# Complex I-SGDH (5571450) in Aedes aegypti

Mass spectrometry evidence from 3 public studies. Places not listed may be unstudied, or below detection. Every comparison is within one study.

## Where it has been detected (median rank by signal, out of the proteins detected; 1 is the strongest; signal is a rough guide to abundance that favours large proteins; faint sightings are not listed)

- larva; #410 of 860 (1 study)
- midgut; #750 of 2900 (1 study)
- testis (Aedes aegypti with Wolbachia pipientis); #770 of 2400 (1 study)